Title: EdU-based isolation of proteins on chromatin from human cultured cells: 10 µM EdU versus no-EdU control

Newly replicated DNA was labelled by growing human cells for 18 h with 10 µM EdU. The label was clicked to biotin after crosslinking, and the chromatin with its proteins was captured on streptavidin beads. Unlabelled cells processed in parallel show which proteins bind the beads without labelled DNA.

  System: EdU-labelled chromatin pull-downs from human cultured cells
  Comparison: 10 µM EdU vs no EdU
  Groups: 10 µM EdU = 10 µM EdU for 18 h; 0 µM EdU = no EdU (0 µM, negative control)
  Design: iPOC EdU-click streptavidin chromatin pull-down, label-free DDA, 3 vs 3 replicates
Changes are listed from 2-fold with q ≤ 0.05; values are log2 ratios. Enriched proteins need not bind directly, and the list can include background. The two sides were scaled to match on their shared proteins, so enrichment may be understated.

Of 177 proteins tested, 55 were enriched.

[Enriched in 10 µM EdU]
H1-3 [P16402]: +4.1, 3/3 agree; MKI67 [P46013]: +3.1, 3/3 agree; HNRNPU [Q00839]: +2.4, 3/3 agree; HSPA8 [P11142]: +2.2, 3/3 agree; PRPF40A [O75400]: +2.2, 3/3 agree; H1-5 [P16401]: +2.2, 3/3 agree; RRBP1 [Q9P2E9]: +2.1, 3/3 agree; H1-2 [P16403]: +2.0, 3/3 agree; HNRNPM [P52272]: +2.0, 3/3 agree; FLNA [P21333]: +1.9, 3/3 agree.
TRIM28 [Q13263]: +1.8, 3/3 agree; U2AF2 [P26368]: +1.8, 3/3 agree; H1-4 [P10412]: +1.8, 3/3 agree; PDAP1 [Q13442]: +1.6, 3/3 agree; RPL7A [P62424]: +1.6, 3/3 agree; H1-0 [P07305]: +1.5, 3/3 agree; SERBP1 [Q8NC51]: +1.4, 3/3 agree; FUBP1 [Q96AE4]: +1.3, 3/3 agree; NUMA1 [Q14980]: +1.3, 3/3 agree; UBC [P0CG48]: +1.1, 3/3 agree.
PABPN1 [Q86U42]: +1.1, 3/3 agree; HNRNPA3 [P51991]: +1.1, 3/3 agree.

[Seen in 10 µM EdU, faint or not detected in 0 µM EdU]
NUCKS1 [Q9H1E3]: 3/3 replicates; HMGN1 [P05114]: 3/3 replicates; MDC1 [Q14676]: 3/3 replicates; RPS20 [P60866]: 3/3 replicates; NOLC1 [Q14978]: 3/3 replicates; H1-10 [Q92522]: 3/3 replicates; RPL23A [P62750]: 3/3 replicates; SUPT16H [Q9Y5B9]: 3/3 replicates; RPL11 [P62913]: 3/3 replicates; EXOSC3 [Q9NQT5]: 3/3 replicates; PA2G4 [Q9UQ80]: 3/3 replicates; TUBB [P07437]: 3/3 replicates; PABPC1 [P11940]: 3/3 replicates; SND1 [Q7KZF4]: 3/3 replicates; EEF1A1/EEF1A1P5 [P68104]: 3/3 replicates; RPL24 [P83731]: 3/3 replicates; PDS5B [Q9NTI5]: 3/3 replicates; MSH6 [P52701]: 3/3 replicates; HP1BP3 [Q5SSJ5]: 3/3 replicates; DDX42 [Q86XP3]: 3/3 replicates; NOP2 [P46087]: 3/3 replicates; SAMD1 [Q6SPF0]: 3/3 replicates; DDX21 [Q9NR30]: 3/3 replicates; TAF15 [Q92804]: 3/3 replicates; EIF2S1 [P05198]: 3/3 replicates; DHX9 [Q08211]: 3/3 replicates; MCM3 [P25205]: 3/3 replicates.
CHTOP [Q9Y3Y2]: 3/3 replicates; XRCC6 [P12956]: 3/3 replicates; PDS5A [Q29RF7]: 3/3 replicates; ATXN2L [Q8WWM7]: 3/3 replicates; GATAD2A [Q86YP4]: 3/3 replicates; SMC1A [Q14683]: 3/3 replicates.

Linker histone H1 variants are strongly enriched, along with Ki-67, which coats mitotic chromosomes, the FACT subunit SPT16 and MDC1. Ribosomal proteins, filamin A and the ER protein RRBP1 are also enriched and are more likely carryover than genuine chromatin binders.